trpS (Tryptophan--tRNA ligase) in Mycolicibacterium smegmatis [A0QSZ6]

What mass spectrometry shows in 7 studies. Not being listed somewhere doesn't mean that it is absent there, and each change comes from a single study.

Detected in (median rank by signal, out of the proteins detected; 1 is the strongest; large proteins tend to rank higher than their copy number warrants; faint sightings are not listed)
- cultured cells — rank 440 of 3200 (6 studies, 200 to 1400)

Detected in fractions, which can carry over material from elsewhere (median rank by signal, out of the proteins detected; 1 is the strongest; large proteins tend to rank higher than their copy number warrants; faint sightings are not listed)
- cultured cells, soluble fraction — rank 300 of 1600 (1 study)
- cultured cells, ribosomes — rank 730 of 3100 (1 study)

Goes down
- ΔaltRP deletion vs ΔaltRP complemented with the altRP operon, zinc-limited — cell lysates of Mycolicibacterium smegmatis mc2155 cultured in Sauton's medium without zinc supplementation — 1.6x (n=5)